Proteins in pooled human cerebrospinal fluid without enrichment (Orbitrap Eclipse DIA) (rows 1–143 of 858)

Cerebrospinal fluid pooled from four healthy people was digested directly with a standard in-solution kit, with no step to remove abundant proteins. It was then analysed by data-independent acquisition on an Orbitrap Eclipse with a long gradient. CSF is mostly filtered plasma protein plus proteins secreted by the brain, choroid plexus and meninges, so a few abundant proteins dominate it.

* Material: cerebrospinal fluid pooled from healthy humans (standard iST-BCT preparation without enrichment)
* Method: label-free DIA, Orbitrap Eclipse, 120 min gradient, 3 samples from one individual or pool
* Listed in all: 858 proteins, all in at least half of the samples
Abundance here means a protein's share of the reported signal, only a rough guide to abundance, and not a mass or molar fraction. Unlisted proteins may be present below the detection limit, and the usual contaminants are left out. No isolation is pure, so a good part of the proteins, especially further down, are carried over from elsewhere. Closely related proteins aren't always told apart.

{"Gene": "ALB", "Accession": "P02768", "Name": "Albumin", "Share (ppm)": 200000, "Annotated in": "secreted"}
{"Gene": "TTR", "Accession": "P02766", "Name": "Transthyretin", "Share (ppm)": 84000, "Annotated in": "secreted and cytoplasm"}
{"Gene": "TF", "Accession": "P02787", "Name": "Serotransferrin", "Share (ppm)": 82000, "Annotated in": "secreted"}
{"Gene": "P0DOX7", "Accession": "P0DOX7", "Name": "Immunoglobulin kappa light chain", "Share (ppm)": 80000, "Annotated in": "secreted and cell membrane"}
{"Gene": "CLU", "Accession": "P10909", "Name": "Clusterin", "Share (ppm)": 62000, "Annotated in": "secreted and cytoplasm"}
{"Gene": "SERPINA1", "Accession": "P01009", "Name": "Alpha-1-antitrypsin", "Share (ppm)": 57000, "Annotated in": "secreted and endoplasmic reticulum"}
{"Gene": "CST3", "Accession": "P01034", "Name": "Cystatin-C", "Share (ppm)": 25000, "Annotated in": "secreted"}
{"Gene": "APOA1", "Accession": "P02647", "Name": "Apolipoprotein A-I", "Share (ppm)": 24000, "Annotated in": "secreted"}
{"Gene": "APOE", "Accession": "P02649", "Name": "Apolipoprotein E", "Share (ppm)": 24000, "Annotated in": "secreted and extracellular space"}
{"Gene": "AGT", "Accession": "P01019", "Name": "Angiotensinogen", "Share (ppm)": 17000, "Annotated in": "secreted"}
{"Gene": "IGLC7", "Accession": "A0M8Q6", "Name": "Immunoglobulin lambda constant 7", "Share (ppm)": 16000, "Annotated in": "secreted and cell membrane"}
{"Gene": "IGHG1", "Accession": "P01857", "Name": "Immunoglobulin heavy constant gamma 1", "Share (ppm)": 12000, "Annotated in": "secreted and cell membrane"}
{"Gene": "PTGDS", "Accession": "P41222", "Name": "Prostaglandin-H2 D-isomerase", "Share (ppm)": 11000, "Annotated in": "rough endoplasmic reticulum and nucleus"}
{"Gene": "HPX", "Accession": "P02790", "Name": "Hemopexin", "Share (ppm)": 9300, "Annotated in": "secreted"}
{"Gene": "IGHG4", "Accession": "P01861", "Name": "Immunoglobulin heavy constant gamma 4", "Share (ppm)": 7000, "Annotated in": "secreted and cell membrane"}
{"Gene": "APOD", "Accession": "P05090", "Name": "Apolipoprotein D", "Share (ppm)": 7000, "Annotated in": "secreted"}
{"Gene": "A2M", "Accession": "P01023", "Name": "Alpha-2-macroglobulin", "Share (ppm)": 6000, "Annotated in": "secreted"}
{"Gene": "SERPINF1", "Accession": "P36955", "Name": "Pigment epithelium-derived factor", "Share (ppm)": 5700, "Annotated in": "secreted and melanosome"}
{"Gene": "SERPINA3", "Accession": "P01011", "Name": "Alpha-1-antichymotrypsin", "Share (ppm)": 5200, "Annotated in": "secreted"}
{"Gene": "CHGB", "Accession": "P05060", "Name": "Secretogranin-1", "Share (ppm)": 5200, "Annotated in": "secreted"}
{"Gene": "IGKC", "Accession": "P01834", "Name": "Immunoglobulin kappa constant", "Share (ppm)": 5200, "Annotated in": "secreted and cell membrane"}
{"Gene": "SPP1", "Accession": "P10451", "Name": "Osteopontin", "Share (ppm)": 5100, "Annotated in": "secreted"}
{"Gene": "ORM1", "Accession": "P02763", "Name": "Alpha-1-acid glycoprotein 1", "Share (ppm)": 5100, "Annotated in": "secreted"}
{"Gene": "SERPING1", "Accession": "P05155", "Name": "Plasma protease C1 inhibitor", "Share (ppm)": 5000, "Annotated in": "secreted"}
{"Gene": "ENPP2", "Accession": "Q13822", "Name": "Autotaxin", "Share (ppm)": 5000, "Annotated in": "secreted"}
{"Gene": "C3", "Accession": "P01024", "Name": "Complement C3", "Share (ppm)": 4900, "Annotated in": "secreted and cell surface"}
{"Gene": "GSN", "Accession": "P06396", "Name": "Gelsolin", "Share (ppm)": 4900, "Annotated in": "cytoplasm and cytoskeleton"}
{"Gene": "CNDP1", "Accession": "Q96KN2", "Name": "Beta-Ala-His dipeptidase", "Share (ppm)": 4800, "Annotated in": "secreted"}
{"Gene": "AZGP1", "Accession": "P25311", "Name": "Zinc-alpha-2-glycoprotein", "Share (ppm)": 4700, "Annotated in": "secreted"}
{"Gene": "IGHG3", "Accession": "P01860", "Name": "Immunoglobulin heavy constant gamma 3", "Share (ppm)": 4600, "Annotated in": "secreted and cell membrane"}
{"Gene": "CHGA", "Accession": "P10645", "Name": "Chromogranin-A", "Share (ppm)": 4200, "Annotated in": "secreted and cytoplasmic vesicle"}
{"Gene": "HP", "Accession": "P00738", "Name": "Haptoglobin", "Share (ppm)": 4000, "Annotated in": "secreted"}
{"Gene": "DKK3", "Accession": "Q9UBP4", "Name": "Dickkopf-related protein 3", "Share (ppm)": 3600, "Annotated in": "secreted"}
{"Gene": "APLP1", "Accession": "P51693", "Name": "Amyloid beta precursor like protein 1", "Share (ppm)": 3600, "Annotated in": "cell membrane and cytoplasm"}
{"Gene": "IGHG2", "Accession": "P01859", "Name": "Immunoglobulin heavy constant gamma 2", "Share (ppm)": 3400, "Annotated in": "secreted and cell membrane"}
{"Gene": "AHSG", "Accession": "P02765", "Name": "Alpha-2-HS-glycoprotein", "Share (ppm)": 3100, "Annotated in": "secreted"}
{"Gene": "PCSK1N", "Accession": "Q9UHG2", "Name": "ProSAAS", "Share (ppm)": 3000, "Annotated in": "secreted and Golgi"}
{"Gene": "OGN", "Accession": "P20774", "Name": "Mimecan", "Share (ppm)": 2900, "Annotated in": "secreted and extracellular space"}
{"Gene": "CP", "Accession": "P00450", "Name": "Ceruloplasmin", "Share (ppm)": 2700, "Annotated in": "secreted"}
{"Gene": "KNG1", "Accession": "P01042", "Name": "Kininogen-1", "Share (ppm)": 2700, "Annotated in": "secreted and extracellular space"}
{"Gene": "IGFBP7", "Accession": "Q16270", "Name": "Insulin-like growth factor-binding protein 7", "Share (ppm)": 2700, "Annotated in": "secreted"}
{"Gene": "P0DOX2", "Accession": "P0DOX2", "Name": "Immunoglobulin alpha-2 heavy chain", "Share (ppm)": 2700, "Annotated in": "secreted and cell membrane"}
{"Gene": "B4GAT1", "Accession": "O43505", "Name": "Beta-1,4-glucuronyltransferase 1", "Share (ppm)": 2700, "Annotated in": "Golgi"}
{"Gene": "CFB", "Accession": "P00751", "Name": "Complement factor B", "Share (ppm)": 2600, "Annotated in": "secreted and cell surface"}
{"Gene": "SOD1", "Accession": "P00441", "Name": "Superoxide dismutase [Cu-Zn]", "Share (ppm)": 2500, "Annotated in": "cytoplasm and nucleus"}
{"Gene": "SPARCL1", "Accession": "Q14515", "Name": "SPARC-like protein 1", "Share (ppm)": 2500, "Annotated in": "secreted and extracellular space"}
{"Gene": "ORM2", "Accession": "P19652", "Name": "Alpha-1-acid glycoprotein 2", "Share (ppm)": 2400, "Annotated in": "secreted"}
{"Gene": "CTSD", "Accession": "P07339", "Name": "Cathepsin D", "Share (ppm)": 2400, "Annotated in": "lysosome and melanosome"}
{"Gene": "KLK6", "Accession": "Q92876", "Name": "Kallikrein-6", "Share (ppm)": 2400, "Annotated in": "secreted and nucleus"}
{"Gene": "CNTN1", "Accession": "Q12860", "Name": "Contactin-1", "Share (ppm)": 2300, "Annotated in": "cell membrane"}
{"Gene": "NCAM1", "Accession": "P13591", "Name": "Neural cell adhesion molecule 1", "Share (ppm)": 2300, "Annotated in": "cell membrane and secreted"}
{"Gene": "C1S", "Accession": "P09871", "Name": "Complement C1s subcomponent", "Share (ppm)": 2300, "Annotated in": "secreted and cell surface"}
{"Gene": "LGALS3BP", "Accession": "Q08380", "Name": "Galectin-3-binding protein", "Share (ppm)": 2300, "Annotated in": "secreted and extracellular space"}
{"Gene": "SCG3", "Accession": "Q8WXD2", "Name": "Secretogranin-3", "Share (ppm)": 2300, "Annotated in": "cytoplasmic vesicle and secretory vesicle"}
{"Gene": "CPE", "Accession": "P16870", "Name": "Carboxypeptidase E", "Share (ppm)": 2200, "Annotated in": "cytoplasmic vesicle and secretory vesicle"}
{"Gene": "FN1", "Accession": "P02751", "Name": "Fibronectin", "Share (ppm)": 2000, "Annotated in": "secreted and extracellular space"}
{"Gene": "CUTA", "Accession": "O60888", "Name": "Protein CutA", "Share (ppm)": 2000, "Annotated in": ""}
{"Gene": "CFH", "Accession": "P08603", "Name": "Complement factor H", "Share (ppm)": 2000, "Annotated in": "secreted"}
{"Gene": "SERPINC1", "Accession": "P01008", "Name": "Antithrombin-III", "Share (ppm)": 2000, "Annotated in": "secreted and extracellular space"}
{"Gene": "IGHV3-7", "Accession": "P01780", "Name": "Immunoglobulin heavy variable 3-7", "Share (ppm)": 1900, "Annotated in": "secreted and cell membrane"}
{"Gene": "NTM", "Accession": "Q9P121", "Name": "Neurotrimin", "Share (ppm)": 1800, "Annotated in": "cell membrane"}
{"Gene": "PRNP", "Accession": "P04156", "Name": "Major prion protein", "Share (ppm)": 1800, "Annotated in": "cell membrane and Golgi"}
{"Gene": "NELL2", "Accession": "Q99435", "Name": "Protein kinase C-binding protein NELL2", "Share (ppm)": 1800, "Annotated in": "secreted"}
{"Gene": "CHL1", "Accession": "O00533", "Name": "Neural cell adhesion molecule L1-like protein", "Share (ppm)": 1700, "Annotated in": "cell membrane and secreted"}
{"Gene": "CLSTN1", "Accession": "O94985", "Name": "Calsyntenin-1", "Share (ppm)": 1600, "Annotated in": "postsynaptic cell membrane and endoplasmic reticulum"}
{"Gene": "B2M", "Accession": "P61769", "Name": "Beta-2-microglobulin", "Share (ppm)": 1600, "Annotated in": "secreted and cell surface"}
{"Gene": "PSAP", "Accession": "P07602", "Name": "Prosaposin", "Share (ppm)": 1600, "Annotated in": "lysosome and secreted"}
{"Gene": "APOA2", "Accession": "P02652", "Name": "Apolipoprotein A-II", "Share (ppm)": 1500, "Annotated in": "secreted"}
{"Gene": "PCOLCE", "Accession": "Q15113", "Name": "Procollagen C-endopeptidase enhancer 1", "Share (ppm)": 1500, "Annotated in": "secreted"}
{"Gene": "SCG2", "Accession": "P13521", "Name": "Secretogranin-2", "Share (ppm)": 1500, "Annotated in": "secreted"}
{"Gene": "LSAMP", "Accession": "Q13449", "Name": "Limbic system-associated membrane protein", "Share (ppm)": 1500, "Annotated in": "cell membrane"}
{"Gene": "APOA4", "Accession": "P06727", "Name": "Apolipoprotein A-IV", "Share (ppm)": 1500, "Annotated in": "secreted"}
{"Gene": "NRCAM", "Accession": "Q92823", "Name": "Neuronal cell adhesion molecule", "Share (ppm)": 1500, "Annotated in": "cell membrane and cell projection"}
{"Gene": "CLEC3B", "Accession": "P05452", "Name": "Tetranectin", "Share (ppm)": 1400, "Annotated in": "secreted"}
{"Gene": "APOH", "Accession": "P02749", "Name": "Beta-2-glycoprotein 1", "Share (ppm)": 1300, "Annotated in": "secreted"}
{"Gene": "CDH2", "Accession": "P19022", "Name": "Cadherin-2", "Share (ppm)": 1300, "Annotated in": "cell membrane and sarcolemma"}
{"Gene": "IGHA1", "Accession": "P01876", "Name": "Immunoglobulin heavy constant alpha 1", "Share (ppm)": 1300, "Annotated in": "secreted and cell membrane"}
{"Gene": "APP", "Accession": "P05067", "Name": "Amyloid-beta precursor protein", "Share (ppm)": 1300, "Annotated in": "cell membrane and membrane"}
{"Gene": "APLP2", "Accession": "Q06481", "Name": "Amyloid beta precursor like protein 2", "Share (ppm)": 1200, "Annotated in": "cell membrane and nucleus"}
{"Gene": "ALCAM", "Accession": "Q13740", "Name": "CD166 antigen", "Share (ppm)": 1200, "Annotated in": "cell membrane and cell projection"}
{"Gene": "AFM", "Accession": "P43652", "Name": "Afamin", "Share (ppm)": 1100, "Annotated in": "secreted"}
{"Gene": "FBLN1", "Accession": "P23142", "Name": "Fibulin-1", "Share (ppm)": 1100, "Annotated in": "secreted and extracellular space"}
{"Gene": "CHI3L1", "Accession": "P36222", "Name": "Chitinase-3-like protein 1", "Share (ppm)": 1100, "Annotated in": "secreted and extracellular space"}
{"Gene": "PLG", "Accession": "P00747", "Name": "Plasminogen", "Share (ppm)": 1100, "Annotated in": "secreted"}
{"Gene": "NEGR1", "Accession": "Q7Z3B1", "Name": "Neuronal growth regulator 1", "Share (ppm)": 1000, "Annotated in": "cell membrane"}
{"Gene": "C4B", "Accession": "P0C0L5", "Name": "Complement C4-B", "Share (ppm)": 1000, "Annotated in": "secreted and synapse"}
{"Gene": "VGF", "Accession": "O15240", "Name": "Neurosecretory protein VGF", "Share (ppm)": 1000, "Annotated in": "secreted and cytoplasmic vesicle"}
{"Gene": "F2", "Accession": "P00734", "Name": "Prothrombin", "Share (ppm)": 1000, "Annotated in": "secreted and extracellular space"}
{"Gene": "EFEMP1", "Accession": "Q12805", "Name": "EGF-containing fibulin-like extracellular matrix protein 1", "Share (ppm)": 970, "Annotated in": "secreted and extracellular space"}
{"Gene": "C7", "Accession": "P10643", "Name": "Complement component C7", "Share (ppm)": 960, "Annotated in": "secreted and target cell membrane"}
{"Gene": "A1BG", "Accession": "P04217", "Name": "Alpha-1B-glycoprotein", "Share (ppm)": 950, "Annotated in": "secreted"}
{"Gene": "THY1", "Accession": "P04216", "Name": "Thy-1 membrane glycoprotein", "Share (ppm)": 950, "Annotated in": "cell membrane"}
{"Gene": "LRG1", "Accession": "P02750", "Name": "Leucine-rich alpha-2-glycoprotein", "Share (ppm)": 930, "Annotated in": "secreted"}
{"Gene": "ECM1", "Accession": "Q16610", "Name": "Extracellular matrix protein 1", "Share (ppm)": 930, "Annotated in": "secreted and extracellular space"}
{"Gene": "NCAM2", "Accession": "O15394", "Name": "Neural cell adhesion molecule 2", "Share (ppm)": 920, "Annotated in": "cell membrane"}
{"Gene": "CD99L2", "Accession": "Q8TCZ2", "Name": "CD99 antigen-like protein 2", "Share (ppm)": 920, "Annotated in": "cell membrane and cell junction"}
{"Gene": "IGF2", "Accession": "P01344", "Name": "Insulin-like growth factor 2", "Share (ppm)": 920, "Annotated in": "secreted"}
{"Gene": "NPTXR", "Accession": "O95502", "Name": "Neuronal pentraxin receptor", "Share (ppm)": 910, "Annotated in": "membrane"}
{"Gene": "CNTN2", "Accession": "Q02246", "Name": "Contactin-2", "Share (ppm)": 890, "Annotated in": "cell membrane"}
{"Gene": "GC", "Accession": "P02774", "Name": "Vitamin D-binding protein", "Share (ppm)": 890, "Annotated in": "secreted"}
{"Gene": "NPC2", "Accession": "P61916", "Name": "NPC intracellular cholesterol transporter 2", "Share (ppm)": 860, "Annotated in": "secreted and endoplasmic reticulum"}
{"Gene": "VTN", "Accession": "P04004", "Name": "Vitronectin", "Share (ppm)": 780, "Annotated in": "secreted and extracellular space"}
{"Gene": "CTSL", "Accession": "P07711", "Name": "Procathepsin L", "Share (ppm)": 780, "Annotated in": "lysosome and apical cell membrane"}
{"Gene": "GM2A", "Accession": "P17900", "Name": "Ganglioside GM2 activator", "Share (ppm)": 770, "Annotated in": "lysosome"}
{"Gene": "CDH13", "Accession": "P55290", "Name": "Cadherin-13", "Share (ppm)": 740, "Annotated in": "cell membrane and cytoplasm"}
{"Gene": "CSF1R", "Accession": "P07333", "Name": "Macrophage colony-stimulating factor 1 receptor", "Share (ppm)": 740, "Annotated in": "cell membrane"}
{"Gene": "IGLL5", "Accession": "B9A064", "Name": "Immunoglobulin lambda-like polypeptide 5", "Share (ppm)": 730, "Annotated in": "secreted"}
{"Gene": "C9", "Accession": "P02748", "Name": "Complement component C9", "Share (ppm)": 730, "Annotated in": "secreted and target cell membrane"}
{"Gene": "PTPRZ1", "Accession": "P23471", "Name": "Receptor-type tyrosine-protein phosphatase zeta", "Share (ppm)": 720, "Annotated in": "cell membrane and secreted"}
{"Gene": "SERPINI1", "Accession": "Q99574", "Name": "Neuroserpin", "Share (ppm)": 700, "Annotated in": "secreted and cytoplasmic vesicle"}
{"Gene": "FGFR1", "Accession": "P11362", "Name": "Fibroblast growth factor receptor 1", "Share (ppm)": 690, "Annotated in": "cell membrane and nucleus"}
{"Gene": "SERPIND1", "Accession": "P05546", "Name": "Heparin cofactor 2", "Share (ppm)": 680, "Annotated in": ""}
{"Gene": "EPHA4", "Accession": "P54764", "Name": "Ephrin type-A receptor 4", "Share (ppm)": 670, "Annotated in": "cell membrane and cell projection"}
{"Gene": "UBB/UBC/RPS27A/…", "Accession": "P0CG47", "Name": "Polyubiquitin-B", "Share (ppm)": 660, "Annotated in": "cytoplasm and nucleus"}
{"Gene": "APOC3", "Accession": "P02656", "Name": "Apolipoprotein C-III", "Share (ppm)": 650, "Annotated in": "secreted"}
{"Gene": "DCN", "Accession": "P07585", "Name": "Decorin", "Share (ppm)": 640, "Annotated in": "secreted and extracellular space"}
{"Gene": "BPNT2", "Accession": "Q9NX62", "Name": "Golgi-resident adenosine 3',5'-bisphosphate 3'-phosphatase", "Share (ppm)": 630, "Annotated in": "Golgi"}
{"Gene": "CADM4", "Accession": "Q8NFZ8", "Name": "Cell adhesion molecule 4", "Share (ppm)": 630, "Annotated in": "membrane"}
{"Gene": "LUM", "Accession": "P51884", "Name": "Lumican", "Share (ppm)": 620, "Annotated in": "secreted and extracellular space"}
{"Gene": "MCAM", "Accession": "P43121", "Name": "Cell surface glycoprotein MUC18", "Share (ppm)": 600, "Annotated in": "membrane"}
{"Gene": "SEZ6", "Accession": "Q53EL9", "Name": "Seizure protein 6 homolog", "Share (ppm)": 580, "Annotated in": "cell membrane"}
{"Gene": "OMD", "Accession": "Q99983", "Name": "Osteomodulin", "Share (ppm)": 580, "Annotated in": "secreted and extracellular space"}
{"Gene": "SIRPA", "Accession": "P78324", "Name": "Tyrosine-protein phosphatase non-receptor type substrate 1", "Share (ppm)": 570, "Annotated in": "membrane"}
{"Gene": "ATP6AP1", "Accession": "Q15904", "Name": "V-type proton ATPase subunit S1", "Share (ppm)": 570, "Annotated in": "endoplasmic reticulum and cytoplasmic vesicle"}
{"Gene": "DAG1", "Accession": "Q14118", "Name": "Dystroglycan 1", "Share (ppm)": 570, "Annotated in": "secreted and extracellular space"}
{"Gene": "HSPG2", "Accession": "P98160", "Name": "Basement membrane-specific heparan sulfate proteoglycan core protein", "Share (ppm)": 550, "Annotated in": "secreted and extracellular space"}
{"Gene": "LTF", "Accession": "P02788", "Name": "Lactotransferrin", "Share (ppm)": 550, "Annotated in": "secreted and cytoplasmic granule"}
{"Gene": "APOC2", "Accession": "P02655", "Name": "Apolipoprotein C-II", "Share (ppm)": 520, "Annotated in": "secreted"}
{"Gene": "FAM3C", "Accession": "Q92520", "Name": "Protein FAM3C", "Share (ppm)": 510, "Annotated in": "secreted and cytoplasmic vesicle"}
{"Gene": "NFASC", "Accession": "O94856", "Name": "Neurofascin", "Share (ppm)": 490, "Annotated in": "cell membrane and cell junction"}
{"Gene": "COL14A1", "Accession": "Q05707", "Name": "Collagen alpha-1(XIV) chain", "Share (ppm)": 480, "Annotated in": "secreted and extracellular space"}
{"Gene": "CNTFR", "Accession": "P26992", "Name": "Ciliary neurotrophic factor receptor subunit alpha", "Share (ppm)": 480, "Annotated in": "cell membrane"}
{"Gene": "ALDOA", "Accession": "P04075", "Name": "Fructose-bisphosphate aldolase A", "Share (ppm)": 470, "Annotated in": "cytoplasm and myofibril"}
{"Gene": "ACTB/ACTG1", "Accession": "P60709", "Name": "Actin, cytoplasmic 1", "Share (ppm)": 470, "Annotated in": "cytoplasm and cytoskeleton"}
{"Gene": "GPX3", "Accession": "P22352", "Name": "Glutathione peroxidase 3", "Share (ppm)": 460, "Annotated in": "secreted"}
{"Gene": "MDH1", "Accession": "P40925", "Name": "Malate dehydrogenase, cytoplasmic", "Share (ppm)": 460, "Annotated in": "cytoplasm and cytosol"}
{"Gene": "ITIH4", "Accession": "Q14624", "Name": "Inter-alpha-trypsin inhibitor heavy chain H4", "Share (ppm)": 450, "Annotated in": "secreted"}
{"Gene": "TPI1", "Accession": "P60174", "Name": "Triosephosphate isomerase", "Share (ppm)": 450, "Annotated in": "cytoplasm"}
{"Gene": "F5", "Accession": "P12259", "Name": "Coagulation factor V", "Share (ppm)": 440, "Annotated in": "secreted"}
{"Gene": "COL6A1", "Accession": "P12109", "Name": "Collagen alpha-1(VI) chain", "Share (ppm)": 440, "Annotated in": "secreted and extracellular space"}
{"Gene": "IGHV5-51", "Accession": "A0A0C4DH38", "Name": "Immunoglobulin heavy variable 5-51", "Share (ppm)": 430, "Annotated in": "secreted and cell membrane"}
{"Gene": "TIMP1", "Accession": "P01033", "Name": "Metalloproteinase inhibitor 1", "Share (ppm)": 430, "Annotated in": "secreted"}
{"Gene": "TGOLN2", "Accession": "O43493", "Name": "Trans-Golgi network integral membrane protein 2", "Share (ppm)": 430, "Annotated in": "cell membrane and Golgi"}

Albumin, transthyretin, serotransferrin and immunoglobulins lead the list, as expected for CSF. Brain-derived proteins such as prostaglandin-H2 D-isomerase (beta-trace), cystatin-C, the chromogranins, ProSAAS and APLP1 are also among the most abundant. Transthyretin ranks high because the choroid plexus secretes it.